## Oleoylethanolamide

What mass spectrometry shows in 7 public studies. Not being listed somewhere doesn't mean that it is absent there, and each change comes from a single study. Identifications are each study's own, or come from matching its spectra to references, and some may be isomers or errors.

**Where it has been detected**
blood serum (Homo sapiens)  2 studies
amniotic fluid (Homo sapiens)  1 study
blood plasma (Mirounga angustirostris)  1 study
extraocular muscle (Mus musculus)  1 study
blood serum (Mus musculus)  1 study
feces (Mus musculus)  1 study
cultured cells (Toxoplasma gondii)  1 study

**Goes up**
grain-based chow vs low-fiber purified diet, both with anti-PD-1 [feces of female C57BL/6J mice bearing subcutaneous tumors]: 3.2-fold (n=6)

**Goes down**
high-cellulose purified diet vs low-fiber purified diet, both with anti-PD-1 [feces of female C57BL/6J mice bearing subcutaneous tumors]: 2.6-fold (n=6)
high-cellulose purified diet with 1.9% inulin vs low-fiber purified diet, both with anti-PD-1 [feces of female C57BL/6J mice bearing subcutaneous tumors]: 3-fold (n=6)